Proteome of frozen-thawed Percoll-purified bull (Bos taurus) spermatozoa [1-414 of 2487]

Frozen-thawed semen from four bulls used for in vitro fertilization was purified on a Percoll gradient, which removes seminal plasma, dead cells and debris. The sperm were then lysed whole and analysed by data-independent label-free mass spectrometry. Mature sperm are transcriptionally silent cells built around a flagellum, mitochondrial midpiece, acrosome and protamine-packed nucleus.

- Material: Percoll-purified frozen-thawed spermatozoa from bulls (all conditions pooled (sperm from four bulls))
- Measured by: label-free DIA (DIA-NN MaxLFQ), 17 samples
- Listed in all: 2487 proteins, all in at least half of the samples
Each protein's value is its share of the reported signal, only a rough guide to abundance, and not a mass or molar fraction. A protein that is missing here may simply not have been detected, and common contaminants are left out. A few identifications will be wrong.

rank,gene,accession,protein,amount (ppm)
1,AKAP4,F1MYH5,A-kinase anchoring protein 4,42000
2,ODF1,Q29438,Outer dense fiber protein 1,35000
3,ODF2,Q2T9U2,Outer dense fiber protein 2,26000
4,TUBA3,Q32KN8,Tubulin alpha-3 chain,21000
5,ZPBP,F1N369,Zona pellucida binding protein,21000
6,GAPDHS,Q2KJE5,"Glyceraldehyde-3-phosphate dehydrogenase, testis-specific",19000
7,GSTM3,Q2KIV8,Glutathione S-transferase,17000
8,GPX4,Q9N2J2,Phospholipid hydroperoxide glutathione peroxidase,16000
9,GSTM1,Q9N0V4,Glutathione S-transferase Mu 1,16000
10,VDAC2,P68002,Non-selective voltage-gated ion channel VDAC2,15000
11,SPAM1,F1MTV1,Hyaluronidase,14000
12,C3H1orf56,F1MF73,Chromosome 3 C1orf56 homolog,14000
13,ATP5F1A,P19483,"ATP synthase F(1) complex subunit alpha, mitochondrial",12000
14,SUBH2BV,Q8WNR4,Histone H2B subacrosomal variant,12000
15,TUBB4B,Q3MHM5,Tubulin beta-4B chain,12000
16,TUBA1D,Q2HJ86,Tubulin alpha-1D chain,11000
17,SPACA1,Q2YDG7,Sperm acrosome membrane-associated protein 1,11000
18,TUBA4A/TUBA1D/TUBA8,P81948,Tubulin alpha-4A chain,11000
19,PRM2,P19782,Protamine-2,9700
20,IZUMO4,F1MYA6,IZUMO family member 4,9600
21,IL4I1,F1N191,L-amino-acid oxidase,9400
22,CABYR,Q32L61,Calcium-binding tyrosine phosphorylation-regulated protein,9300
23,NT5C1B,F1ML59,"5'-nucleotidase, cytosolic IB",9000
24,ATP5F1B,P00829,"ATP synthase F(1) complex catalytic subunit beta, mitochondrial",8900
25,TUBB6/TUBB5/TUBB3/…,Q2HJ81,Tubulin beta-6 chain,8800
26,H2AC21,F1MLQ1,,8600
27,AKAP3,O77797,A-kinase anchor protein 3,7700
28,ACR,G5E5C6,Acrosin,7700
29,HK1,P27595,Hexokinase-1,7700
30,SLC25A31,Q2YDD9,ADP/ATP translocase 4,7200
31,RDM1,G3MX69,RAD52 motif-containing protein 1,6900
32,LDHC,E1BNS9,L-lactate dehydrogenase,6900
33,CCIN,Q28068,Calicin,6400
34,ACRBP,E1B7S8,Acrosin-binding protein,6400
35,ACTRT2,Q2TA43,Actin-related protein T2,6400
36,LUZP2,A6QPW2,Leucine zipper protein 2,6200
37,IQCN,A0A3Q1MGG8,IQ motif containing N,6000
38,SPMIP6,Q32KP0,Sperm microtubule inner protein 6,6000
39,PRDX5,Q9BGI1,"Peroxiredoxin-5, mitochondrial",5800
40,MTCH2,Q9N285,Mitochondrial carrier homolog 2,5600
41,ROPN1,Q3T064,Ropporin-1,5400
42,SPACA3,A6QQ77,Sperm acrosome membrane-associated protein 3,5300
43,SPACDR,Q2T9X5,Sperm acrosome developmental regulator,5200
44,VDAC3,Q9MZ13,Non-selective voltage-gated ion channel VDAC3,5200
45,CALM,P62157,Calmodulin,5200
46,COX4I1,P00423,"Cytochrome c oxidase subunit 4 isoform 1, mitochondrial",5000
47,HSPB9,Q2TBQ6,Heat shock protein beta-9,4900
48,SLC2A3,P58352,"Solute carrier family 2, facilitated glucose transporter member 3",4800
49,TPI1,Q5E956,Triosephosphate isomerase,4600
50,MT-CO2,P68530,Cytochrome c oxidase subunit 2,4500
51,ASRGL1,Q32LE5,Isoaspartyl peptidase/L-asparaginase,4500
52,LDHAL6B,Q3T056,L-lactate dehydrogenase A-like 6B,4500
53,SCCPDH,Q3T067,Saccharopine dehydrogenase-like oxidoreductase,4400
54,ACRV1,Q32KR2,Acrosomal vesicle protein 1,4300
55,ENO1,Q9XSJ4,Alpha-enolase,4100
56,DYNLL2,Q3MHR3,"Dynein light chain 2, cytoplasmic",4000
57,GSTO2,E1BED9,Glutathione S-transferase omega,3900
58,GARIN3,F1N7X7,Golgi associated RAB2B interactor family member 3,3900
59,HSPE1,P61603,"10 kDa heat shock protein, mitochondrial",3900
60,CPQ,Q17QK3,Carboxypeptidase Q,3900
61,CYLC1,P35662,Cylicin-1,3800
62,ACTRT3,Q2TBH3,Actin related protein M1,3800
63,EQTN,E1BPY2,Equatorin,3700
64,SPATA31F3,Q32LN6,Protein SPATA31F3,3700
65,RAB2A,A0A3Q1MHX8,"RAB2A, member RAS onco family",3700
66,CAPZB,P79136,F-actin-capping protein subunit beta,3700
67,ACTL11,E1B7X2,,3700
68,DPY19L2,F1MBU8,Dpy-19 like 2,3400
69,MDH2,Q32LG3,"Malate dehydrogenase, mitochondrial",3300
70,TEKT5,Q2YDI7,Tektin-5,3300
71,CAPZA3,Q32KS3,F-actin-capping protein subunit alpha,3200
72,PEBP4,Q3T010,Phosphatidylethanolamine-binding protein 4,3200
73,SPESP1,Q32KL7,Sperm equatorial segment protein 1,3100
74,COX6B2,Q6YFP9,Cytochrome c oxidase subunit 6B2,3100
75,LYZL1,A0JNM6,Lysozyme-like protein 1,3100
76,AK1,P00570,Adenylate kinase isoenzyme 1,3100
77,SPACA9,A0A3Q1MYU9,Sperm acrosome associated 9,3100
78,LDHA,P19858,L-lactate dehydrogenase A chain,2900
79,PGAM2,Q32KV0,Phosphoglycerate mutase 2,2800
80,CS,Q29RK1,"Citrate synthase, mitochondrial",2700
81,CYB5R1,Q3MHW9,NADH-cytochrome b5 reductase 1,2600
82,ALDOA,A6QLL8,Fructose-bisphosphate aldolase,2600
83,PFN3,Q32PB1,Profilin-3,2500
84,TMEM210,G3MZU8,Transmembrane protein 210,2500
85,FNDC8,Q2YDH8,Fibronectin type III domain-containing protein 8,2500
86,TEKT3,A6H782,Tektin-3,2300
87,ZAN,E1BNL3,Zonadhesin,2300
88,CTSF,Q0VCU3,Cathepsin F,2200
89,IQCF1,Q3SYS7,IQ domain-containing protein F1,2100
90,HSPA1L,P0CB32,Heat shock 70 kDa protein 1-like,2100
91,ARSA,Q08DD1,Arylsulfatase A,2100
92,TEKT2,Q2T9Q6,Tektin-2,2100
93,LOC523631,Q32P61,Histone H2A,2100
94,G5E622,G5E622,Disintegrin and metalloproteinase domain-containing protein 20-like,2100
95,PKM,A5D984,Pyruvate kinase,2100
96,C10H15orf48,A0A3Q1M537,,2100
97,GK,Q0IID9,Glycerol kinase,2000
98,UQCRC1,P31800,"Cytochrome b-c1 complex subunit 1, mitochondrial",2000
99,LOC789612,F1N6K8,Uncharacterized protein,2000
100,ADAM32,A0A3Q1LZ36,,1900
101,LYZL4,Q2T9N7,Lysozyme-like protein 4,1900
102,LOC784495,A1A4P8,LOC784495 protein,1900
103,TEKT4,Q2TA38,Tektin-4,1900
104,ATP5MF,Q28851,"ATP synthase F(0) complex subunit f, mitochondrial",1900
105,WBP2NL,A3KFF6,Postacrosomal sheath WW domain-binding protein,1900
106,ACO2,P20004,"Aconitate hydratase, mitochondrial",1900
107,ATP5PO,P13621,"ATP synthase peripheral stalk subunit OSCP, mitochondrial",1800
108,DLST,P11179,"Dihydrolipoyllysine-residue succinyltransferase component of 2-oxoglutarate dehydrogenase complex, mitochondrial",1800
109,PRM1,P02318,Sperm protamine P1,1800
110,H4C9,A0A3Q1MEZ8,,1700
111,GLIPR1L1,Q32LB5,GLIPR1-like protein 1,1700
112,SPMIP8,Q2YDM5,Sperm microtubule inner protein 8,1700
113,UBB/UBC/RPS27A/…,P0CG53,Polyubiquitin-B,1700
114,TSPAN8,Q2KIS9,Tetraspanin-8,1600
115,SLC25A3,P12234,Solute carrier family 25 member 3,1600
116,FH,Q148D3,"Fumarate hydratase, mitochondrial",1600
117,PDHB,P11966,"Pyruvate dehydrogenase E1 component subunit beta, mitochondrial",1600
118,DLAT,P11180,Dihydrolipoyllysine-residue acetyltransferase component of pyruvate dehydrogenase complex,1600
119,FTL,O46415,Ferritin light chain,1500
120,PDHA2,Q2T9Y3,Pyruvate dehydrogenase E1 component subunit alpha,1500
121,PDHA1,A7MB35,"Pyruvate dehydrogenase E1 component subunit alpha, somatic form, mitochondrial",1400
122,SPATA18,E1BLK7,Mitochondria-eating protein,1400
123,TUBB5/TUBB4B/TUBB4A/…,Q2KJD0,Tubulin beta-5 chain,1400
124,CCDC136,F1N343,Coiled-coil domain containing 136,1400
125,TSGA10,A0A3Q1LY26,Testis specific 10,1400
126,UQCRFS1,P13272,"Cytochrome b-c1 complex subunit Rieske, mitochondrial",1400
127,HIBADH,Q2HJD7,"3-hydroxyisobutyrate dehydrogenase, mitochondrial",1400
128,PGK1,Q3T0P6,Phosphoglycerate kinase 1,1300
129,COX6C,P04038,Cytochrome c oxidase subunit 6C,1300
130,GAPDH,P10096,Glyceraldehyde-3-phosphate dehydrogenase,1300
131,SDHB,Q3T189,"Succinate dehydrogenase [ubiquinone] iron-sulfur subunit, mitochondrial",1300
132,H2BC8,A6QQ28,Histone H2B,1300
133,AGA,F1MGY9,N(4)-(Beta-N-acetylglucosaminyl)-L-asparaginase,1300
134,ACADVL,P48818,"Very long-chain specific acyl-CoA dehydrogenase, mitochondrial",1300
135,COX5A,P00426,"Cytochrome c oxidase subunit 5A, mitochondrial",1300
136,ACTL7A,Q32KZ2,Actin-like protein 7A,1300
137,CIMIP2A,G3X6E2,Ciliary microtubule inner protein 2A,1300
138,LOC132343038,A0A3Q1M7U3,Uncharacterized protein,1300
139,SQOR,F1MKF8,"Sulfide:quinone oxidoreductase, mitochondrial",1200
140,UQCRC2,P23004,"Cytochrome b-c1 complex subunit 2, mitochondrial",1200
141,CPVL,A0A3Q1LNH0,Carboxypeptidase,1200
142,PPP1CC/PPP1CB/PPP1CA,P61287,Serine/threonine-protein phosphatase PP1-gamma catalytic subunit,1200
143,ACADM,Q3SZB4,"Medium-chain specific acyl-CoA dehydrogenase, mitochondrial",1200
144,G8CY12,G8CY12,Beta-defensin,1200
145,SUCLG1,Q58DR8,"Succinate--CoA ligase [ADP/GDP-forming] subunit alpha, mitochondrial",1200
146,LOC112443497,A0A3Q1LL55,Peptidase S1 domain-containing protein,1200
147,SPATA19,Q3SZQ3,"Spermatogenesis-associated protein 19, mitochondrial",1200
148,AQP7,F1N3R5,Aquaporin-3,1100
149,ATP5PB,P13619,"ATP synthase peripheral stalk subunit b, mitochondrial",1100
150,G3X6J2,G3X6J2,,1100
151,MFGE8,Q95114,Lactadherin,1100
152,SOD2,P41976,"Superoxide dismutase [Mn], mitochondrial",1100
153,ATP5F1C,P05631,"ATP synthase F(1) complex subunit gamma, mitochondrial",1100
154,DLD,F1N206,"Dihydrolipoyl dehydrogenase, mitochondrial",1100
155,ACTL7B,Q32L91,Actin-like protein 7B,1100
156,IZUMO1,E1BDA8,Izumo sperm-oocyte fusion 1,1100
157,GPD2,A6QLU1,"Glycerol-3-phosphate dehydrogenase, mitochondrial",1100
158,MLF1,Q32KY3,Myeloid leukemia factor 1,1100
159,CFAP20,Q6B857,Cilia- and flagella-associated protein 20,1000
160,SPA17,F1MI43,,1000
161,HADHB,O46629,"Trifunctional enzyme subunit beta, mitochondrial",1000
162,PEBP1,P13696,Phosphatidylethanolamine-binding protein 1,1000
163,PRKAR2A,P00515,cAMP-dependent protein kinase type II-alpha regulatory subunit,1000
164,PRCP,Q2TA14,Lysosomal Pro-X carboxypeptidase,1000
165,RSPH9,Q2KIU7,Radial spoke head protein 9 homolog,1000
166,FSCB,Q2T9N0,Fibrous sheath CABYR-binding protein,1000
167,RAB2B,E1BC58,"RAB2B, member RAS onco family",1000
168,SUCLG2,Q3MHX5,"Succinate--CoA ligase [GDP-forming] subunit beta, mitochondrial",1000
169,SPACA5,Q32PD6,Sperm acrosome-associated protein 5,1000
170,SDHA,P31039,"Succinate dehydrogenase [ubiquinone] flavoprotein subunit, mitochondrial",990
171,ADAM2,O77780,Disintegrin and metalloproteinase domain-containing protein 2,990
172,TSSK2,G3N136,,980
173,SPATC1,F1MUB8,Spermatosis and centriole associated 1,980
174,GK2,F1MSV5,glycerol kinase,980
175,ATP5ME,Q00361,"ATP synthase F(0) complex subunit e, mitochondrial",980
176,EFHC2,A0A3Q1N1R0,EF-hand domain-containing family member C2,960
177,ECI2,F1MWY9,Enoyl-CoA delta isomerase 2,940
178,YWHAZ,P63103,14-3-3 protein zeta/delta,940
179,PLCZ1,Q1RML2,"1-phosphatidylinositol 4,5-bisphosphate phosphodiesterase zeta-1",930
180,ACTL9,Q2T9W4,Actin-like protein 9,930
181,LOC538702,Q2NKZ8,glycerol kinase,910
182,CIMAP1A,Q2TBH0,Ciliary microtubule associated protein 1A,910
183,TPPP2,Q3T077,Tubulin polymerization-promoting protein family member 2,890
184,HADHA,Q3SZ00,"Trifunctional enzyme subunit alpha, mitochondrial",890
185,ATP5PD,P13620,"ATP synthase peripheral stalk subunit d, mitochondrial",890
186,ACAT1,Q29RZ0,"Acetyl-CoA acetyltransferase, mitochondrial",890
187,FSIP2,F1MB15,Fibrous sheath interacting protein 2,880
188,CYLC2,Q28092,Cylicin-2,860
189,EFHC1,E1BKH1,EF-hand domain-containing protein 1,860
190,GPI,Q3ZBD7,Glucose-6-phosphate isomerase,860
191,NDUFS1,P15690,"NADH-ubiquinone oxidoreductase 75 kDa subunit, mitochondrial",850
192,FTMT,Q2YDI9,"Ferritin, mitochondrial",840
193,LOC780846,F1MDE9,Peptidase S1 domain-containing protein,840
194,NME8,F1MTN9,NME/NM23 family member 8,830
195,PARK7,Q5E946,Parkinson disease protein 7 homolog,830
196,NDUFV2,P04394,"NADH dehydrogenase [ubiquinone] flavoprotein 2, mitochondrial",820
197,NDUFS3,P23709,"NADH dehydrogenase [ubiquinone] iron-sulfur protein 3, mitochondrial",810
198,GLUL,P15103,Glutamine synthetase,810
199,CYC1,P00125,"Cytochrome c1, heme protein, mitochondrial",810
200,OGDH,Q148N0,2-oxoglutarate dehydrogenase complex component E1,810
201,TUBA8,Q2HJB8,Tubulin alpha-8 chain,780
202,SPATA3,Q1RMN5,Spermatogenesis associated 3,780
203,ARMC12,F1N4A1,Armadillo repeat containing 12,770
204,VAPA,Q0VCY1,Vesicle-associated membrane protein-associated protein A,760
205,LOC112447767,G3X800,Disintegrin and metalloproteinase domain-containing protein 20-like,760
206,HSPD1,P31081,"60 kDa heat shock protein, mitochondrial",750
207,ROPN1L,Q3T024,Ropporin-1-like protein,740
208,ACSS1,A0A3Q1MS98,,730
209,TFAM,Q0II87,"Transcription factor A, mitochondrial",710
210,A0A3Q1M3K6,A0A3Q1M3K6,,710
211,RSPH1,F1MNH2,Radial spoke head 1 homolog,710
212,LAP3,P00727,Cytosol aminopeptidase,700
213,PACRG,A5PK71,Parkin coregulated gene protein,690
214,DNAH17,F1MJJ0,,660
215,IDH3A,P41563,"Isocitrate dehydrogenase [NAD] subunit alpha, mitochondrial",660
216,EFCAB6,G5E5A3,EF-hand calcium binding domain 6,660
217,ACTA1,P68138,"Actin, alpha skeletal muscle",660
218,SLC2A5,P58353,"Solute carrier family 2, facilitated glucose transporter member 5",660
219,H2AL3,A0A3Q1LYJ4,Histone H2A,660
220,TEKTIP1,Q2M2T2,Tektin bundle-interacting protein 1,660
221,ACADS,Q3ZBF6,"Short-chain specific acyl-CoA dehydrogenase, mitochondrial",660
222,FUNDC2,Q8MJN0,FUN14 domain-containing protein 2,660
223,TEKT1,Q32KZ9,Tektin-1,660
224,FSCN3,Q32LE0,Fascin actin-bundling protein 3,650
225,COX5B,P00428,"Cytochrome c oxidase subunit 5B, mitochondrial",650
226,ACOT13,F6QGE6,Acyl-coenzyme A thioesterase 13,630
227,DBIL5,Q9MZG3,Diazepam-binding inhibitor-like 5,630
228,FKBP1A,P18203,Peptidyl-prolyl cis-trans isomerase FKBP1A,630
229,ATP5F1D,P05630,"ATP synthase F(1) complex subunit delta, mitochondrial",620
230,DYNLRB2,Q32P85,Dynein light chain roadblock-type 2,620
231,SPINK2B,Q2TBS5,Serine protease inhibitor Kazal-type 1,610
232,HSPA9,Q3ZCH0,"Stress-70 protein, mitochondrial",590
233,DNALI1,E1BN01,Axonemal dynein light intermediate polypeptide 1,580
234,NME7,Q5E9Y9,Nucleoside diphosphate kinase homolog 7,570
235,UQCRB,P00129,Cytochrome b-c1 complex subunit 7,570
236,GOT2,P12344,"Aspartate aminotransferase, mitochondrial",570
237,PHB1,Q3T165,Prohibitin 1,570
238,A0A3Q1MNK7,A0A3Q1MNK7,,550
239,ATP1A4,E1B8N5,,550
240,SIRPD,Q2TA28,Signal-regulatory protein delta,550
241,HADH,F1N338,"Hydroxyacyl-coenzyme A dehydrogenase, mitochondrial",550
242,A0A3Q1LPJ9,A0A3Q1LPJ9,ADAM metallopeptidase domain 20,540
243,LOC616002,F1MLR1,Sushi domain-containing protein,540
244,PRKAR1A,P00514,cAMP-dependent protein kinase type I-alpha regulatory subunit,540
245,PRKACA/PRKACB,P00517,cAMP-dependent protein kinase catalytic subunit alpha,530
246,DNAH8,E1B9R5,Dynein axonemal heavy chain 8,530
247,ATP5IF1,P01096,"ATPase inhibitor, mitochondrial",530
248,ALDOC,A0A3S5ZPB0,Fructose-bisphosphate aldolase,530
249,ALDH2,P20000,"Aldehyde dehydrogenase, mitochondrial",520
250,GHITM,Q3SZK3,Growth hormone inducible transmembrane protein,520
251,ATP1B3,Q3T0C6,Sodium/potassium-transporting ATPase subunit beta-3,520
252,DYNLL1,P61285,"Dynein light chain 1, cytoplasmic",510
253,ATP1A1,Q08DA1,Sodium/potassium-transporting ATPase subunit alpha-1,510
254,PLBD2,Q2KIY5,Putative phospholipase B-like 2,510
255,CPT1B,Q58DK1,"Carnitine O-palmitoyltransferase 1, muscle isoform",500
256,CYCT,Q3SZT9,Cytochrome c 2,500
257,SPACA4,Q32PB3,Sperm acrosome membrane-associated protein 4,500
258,SUOX,Q3MHX0,"Sulfite oxidase, mitochondrial",500
259,HSDL2,A4FUZ6,Hydroxysteroid dehydrogenase-like protein 2,500
260,IRGC,Q32KW9,Interferon-inducible GTPase 5,500
261,PDHX,P22439,Pyruvate dehydrogenase protein X component,490
262,HSD17B10,O02691,3-hydroxyacyl-CoA dehydrogenase type-2,490
263,TEKTL1,Q2YDN4,Tektin-like protein 1,490
264,UQCRQ,P13271,Cytochrome b-c1 complex subunit 8,490
265,BSG,F6RFP6,Basigin,490
266,ACTB/ACTG1,P60712,"Actin, cytoplasmic 1",490
267,ACE3,F1MR35,Angiotensin-converting enzyme,490
268,ZPBP2,F6QJG7,Zona pellucida binding protein 2,480
269,DNAH17,A0A3Q1M7H2,,480
270,CFAP126,Q3SZT6,Protein Flattop,480
271,VCP,Q3ZBT1,Transitional endoplasmic reticulum ATPase,470
272,HSPA2,P34933,Heat shock-related 70 kDa protein 2,470
273,OAZ3,A0A3Q1LX71,,470
274,IZUMO3,A6QL94,Izumo sperm-egg fusion protein 3,470
275,OXCT1,Q24JZ7,Succinyl-CoA:3-ketoacid-coenzyme A transferase,460
276,PYY2,P06833,Caltrin,460
277,RSPH3,A8E4N3,Radial spoke head protein 3 homolog,460
278,LOC616319,A6QQ54,Solute carrier family 25 member 3,460
279,ETFB,Q2TBV3,Electron transfer flavoprotein subunit beta,460
280,TSSK1B,Q3SZW1,Testis-specific serine/threonine-protein kinase 1,460
281,LANCL1,F1MVX2,Glutathione S-transferase LANCL1,450
282,SLC25A6,P32007,ADP/ATP translocase 3,450
283,DNAL4,Q32KN5,Dynein axonemal light chain 4,450
284,SPMIP5,A6QPC0,Sperm-associated microtubule inner protein 5,440
285,SOD1,P00442,Superoxide dismutase [Cu-Zn],440
286,ES1,Q3T0U3,Es1 protein,440
287,TEX29,Q3SZT4,Testis-expressed protein 29,430
288,DPP7,A6QNX2,Dipeptidyl peptidase 2,420
289,AK3,P08760,"GTP:AMP phosphotransferase AK3, mitochondrial",420
290,NDUFB3,Q02365,NADH dehydrogenase [ubiquinone] 1 beta subcomplex subunit 3,410
291,CCDC116,A0A3S5ZPN7,Coiled-coil domain containing 116,410
292,PRSS54,A5PJD4,Inactive serine protease 54,410
293,IDH2,Q04467,"Isocitrate dehydrogenase [NADP], mitochondrial",410
294,NDUFB11,Q8HXG5,"NADH dehydrogenase [ubiquinone] 1 beta subcomplex subunit 11, mitochondrial",410
295,ACAA2,Q3T0R7,"3-ketoacyl-CoA thiolase, mitochondrial",410
296,RIBC2,Q32LJ7,RIB43A-like with coiled-coils protein 2,410
297,AFG3L2,Q2KJI7,Mitochondrial inner membrane m-AAA protease component AFG3L2,410
298,SPAG6,Q32L54,Sperm-associated antigen 6,400
299,MMEL1,F1MH21,Membrane metalloendopeptidase like 1,400
300,CFAP95,Q32L77,Cilia- and flagella-associated protein 95,400
301,PHB2,Q2HJ97,Prohibitin-2,400
302,NUP210L,F1MNL6,Nucleoporin 210 like,400
303,FBP1,Q3SZB7,"Fructose-1,6-bisphosphatase 1",390
304,CCDC183,F1N6M5,Coiled-coil domain containing 183,390
305,VRK3,Q2YDN8,Serine/threonine-protein kinase VRK3,390
306,UQCRH,P00126,"Cytochrome b-c1 complex subunit 6, mitochondrial",380
307,PSMB6,Q3MHN0,Proteasome subunit beta type-6,380
308,DBI,P07107,Acyl-CoA-binding protein,380
309,CIMIP2C,Q3SZR5,Ciliary microtubule inner protein 2C,380
310,CEP44,Q08DB0,Centrosomal protein of 44 kDa,380
311,ETFA,Q2KJE4,"Electron transfer flavoprotein subunit alpha, mitochondrial",380
312,PSMA1,Q3T0X5,Proteasome subunit alpha type-1,380
313,TSSK6,F1N2S7,Testis-specific serine/threonine-protein kinase 6,370
314,SORD,Q58D31,Sorbitol dehydrogenase,370
315,LONP1,Q59HJ6,"Lon protease homolog, mitochondrial",370
316,SEPTIN12,A5D7Q3,Septin-12,370
317,BDH1,Q02337,"D-beta-hydroxybutyrate dehydrogenase, mitochondrial",370
318,CSNK2A1,P68399,Casein kinase II subunit alpha,370
319,EFHB,F1MMV1,EF-hand domain-containing family member B,360
320,GARIN2,Q2YDE8,Golgi-associated RAB2 interactor protein 2,360
321,GAS8,A5D7M3,Dynein regulatory complex subunit 4,360
322,ATP5MG,Q28852,"ATP synthase F(0) complex subunit g, mitochondrial",360
323,CFAP161,F6RJC2,Cilia- and flagella-associated protein 161,350
324,ABHD10,Q5E9H9,"Palmitoyl-protein thioesterase ABHD10, mitochondrial",350
325,APOO,Q148H0,MICOS complex subunit MIC26,350
326,CCT3,Q3T0K2,T-complex protein 1 subunit gamma,350
327,IQCF5,Q32KU4,IQ domain-containing protein F5,350
328,G3N090,G3N090,,350
329,IDH3G,Q58CP0,"Isocitrate dehydrogenase [NAD] subunit gamma, mitochondrial",340
330,RDH11,E1BM93,NADP-retinol dehydrogenase,340
331,CFAP77,A0A3Q1LJD6,Cilia and flagella associated protein 77,340
332,SPMIP4,E1B9R1,Sperm-associated microtubule inner protein 4,340
333,DNAI2,E1BPM9,Dynein axonemal intermediate chain 2,340
334,RSPH6A,E1BJG2,Radial spoke head 6 homolog A,340
335,ATP5F1E,P05632,"ATP synthase F(1) complex subunit epsilon, mitochondrial",340
336,LOC526524,Q2NKS8,peptidylprolyl isomerase,340
337,MYG1,Q58DG1,MYG1 exonuclease,330
338,AK7,E1B7Q2,Adenylate kinase 7,330
339,ACTRT1,G3N284,,330
340,CCDC188,G3N3B6,Coiled-coil domain containing 188,330
341,NME5,E1BDQ6,Nucleoside diphosphate kinase homolog 5,330
342,ODAD2,E1B8W3,Outer dynein arm-docking complex subunit 2,330
343,DNAJB13,Q3SZW9,DnaJ homolog subfamily B member 13,330
344,ACOT9,Q3SWX2,"Acyl-coenzyme A thioesterase 9, mitochondrial",320
345,CRAT,A0A3Q1LYY4,Carnitine O-acetyltransferase,320
346,SPMIP10,A8SMG2,Sperm-associated microtubule inner protein 10,320
347,TMEM89,F1MVT3,Transmembrane protein 89,320
348,DNAJA3,A0A3Q1N9H8,DnaJ heat shock protein family (Hsp40) member A3,320
349,SAMM50,Q2HJ55,Sorting and assembly machinery component 50 homolog,320
350,LELP1,Q32L04,Late cornified envelope-like proline-rich protein 1,320
351,PSMB1,Q2TBX6,Proteasome subunit beta type-1,310
352,CFAP52,E1BKF9,Cilia- and flagella-associated protein 52,310
353,NDUFA8,P42029,NADH dehydrogenase [ubiquinone] 1 alpha subcomplex subunit 8,310
354,NDUFA2,Q02370,NADH dehydrogenase [ubiquinone] 1 alpha subcomplex subunit 2,310
355,LANCL2,A6QPG6,LanC-like protein 2,310
356,SAXO4,Q2T9T0,Stabilizer of axonemal microtubules 4,300
357,ACSL6,Q2TA22,Long-chain-fatty-acid--CoA ligase,300
358,NDUFC2,Q02827,NADH dehydrogenase [ubiquinone] 1 subunit C2,300
359,LOC515755,F1MZZ0,Transporter,300
360,NDUFB4,P48305,NADH dehydrogenase [ubiquinone] 1 beta subcomplex subunit 4,290
361,EEF1A1,P68103,Elongation factor 1-alpha 1,290
362,MYCBP,Q2TBP7,c-Myc-binding protein,290
363,A0A3Q1M4H6,A0A3Q1M4H6,,290
364,SUCLA2,Q148D5,"Succinate--CoA ligase [ADP-forming] subunit beta, mitochondrial",290
365,ALDH4A1,A7YWE4,"Delta-1-pyrroline-5-carboxylate dehydrogenase, mitochondrial",290
366,RAB42,F1MX39,Ras-related protein Rab-42,290
367,ACE,P12820,Angiotensin-converting enzyme,290
368,NDUFV1,P25708,"NADH dehydrogenase [ubiquinone] flavoprotein 1, mitochondrial",290
369,DNAI4,E1B9S6,,290
370,NDUFA13,Q95KV7,NADH dehydrogenase [ubiquinone] 1 alpha subcomplex subunit 13,290
371,A0A3Q1MB60,A0A3Q1MB60,,290
372,CFAP45,Q32LN4,Cilia- and flagella-associated protein 45,280
373,SLC25A20,Q3SZA4,Mitochondrial carnitine/acylcarnitine carrier protein,280
374,DUSP21,Q0II40,Dual specificity phosphatase 21,280
375,SAXO1,A0A3S5ZPV0,Stabilizer of axonemal microtubules 1,280
376,NDUFA10,P34942,"NADH dehydrogenase [ubiquinone] 1 alpha subcomplex subunit 10, mitochondrial",280
377,TXNDC8,A0JNM2,Thioredoxin,280
378,IMMT,A0A3Q1MFE4,MICOS complex subunit MIC60,280
379,COX7A2,P13184,"Cytochrome c oxidase subunit 7A2, mitochondrial",280
380,KGD4,P82908,Alpha-ketoglutarate dehydrogenase component 4,270
381,NAXE,Q6QRN6,NAD(P)H-hydrate epimerase,270
382,PITRM1,F1MFA3,Pitrilysin metalloproteinase 1,270
383,HSPA8,P19120,Heat shock cognate 71 kDa protein,270
384,SIRT3,G5E521,NAD-dependent protein deacetylase,270
385,H3-3A,Q5E9F8,Histone H3.3,270
386,GSK3A,A0A3Q1LJI4,[tau protein] kinase,270
387,RSPH14,F1N594,Radial spoke head 14 homolog,270
388,IARS2,G3MWG4,"Isoleucine--tRNA ligase, mitochondrial",270
389,NDUFB9,Q02369,NADH dehydrogenase [ubiquinone] 1 beta subcomplex subunit 9,270
390,PFKP,A0A3Q1NJ70,ATP-dependent 6-phosphofructokinase,260
391,DNAI1,Q32KS2,Dynein axonemal intermediate chain 1,260
392,SPAG8,E1BNS6,Sperm-associated antigen 8,260
393,CCDC63,Q2T9W3,Coiled-coil domain-containing protein 63,260
394,IDH3B,O77784,"Isocitrate dehydrogenase [NAD] subunit beta, mitochondrial",260
395,NDUFA9,P34943,"NADH dehydrogenase [ubiquinone] 1 alpha subcomplex subunit 9, mitochondrial",260
396,AUH,A0A3Q1M9N4,AU RNA binding methylglutaconyl-CoA hydratase,260
397,NDUFA7,Q05752,NADH dehydrogenase [ubiquinone] 1 alpha subcomplex subunit 7,260
398,PSMA6,Q2YDE4,Proteasome subunit alpha type-6,260
399,SLC25A1,P79110,"Tricarboxylate transport protein, mitochondrial",250
400,SEPTIN4,A0A3Q1MXU1,Septin 4,250
401,F1N530,F1N530,,250
402,SPMIP9,A5PJD8,Protein SPMIP9,250
403,CLU,P17697,Clusterin,250
404,ETFDH,Q2KIG0,"Electron transfer flavoprotein-ubiquinone oxidoreductase, mitochondrial",250
405,GML,Q32P93,Glycosylphosphatidylinositol anchored molecule like,250
406,DNAL1,Q2KID4,Dynein axonemal light chain 1,250
407,SPATA31H1,G3N0H2,,250
408,CCT4,Q2T9X2,T-complex protein 1 subunit delta,250
409,GPD1L,A6QQR7,Glycerol-3-phosphate dehydrogenase [NAD(+)],250
410,MDH1,Q3T145,"Malate dehydrogenase, cytoplasmic",250
411,GLB1L,E1BCP9,Galactosidase beta 1 like,250
412,GARIN5B,G3MY97,Golgi associated RAB2 interactor protein-like Rab2B-binding domain-containing protein,250
413,PHPT1,Q32PA4,14 kDa phosphohistidine phosphatase,250
414,HSPA5,Q0VCX2,Endoplasmic reticulum chaperone BiP,250

Structural proteins of the flagellum lead the list, with the fibrous-sheath anchor AKAP4 and the outer dense fiber proteins ODF1 and ODF2 at the top. Acrosomal and egg-binding proteins such as ZPBP, hyaluronidase SPAM1, acrosin and its binding protein ACRBP rank highly. The testis-specific glycolytic enzymes GAPDHS and LDHC, alongside mitochondrial ATP synthase subunits, reflect the two energy-producing compartments of the sperm tail. The measurements are repeated runs of sperm from only four bulls, so they represent few individuals.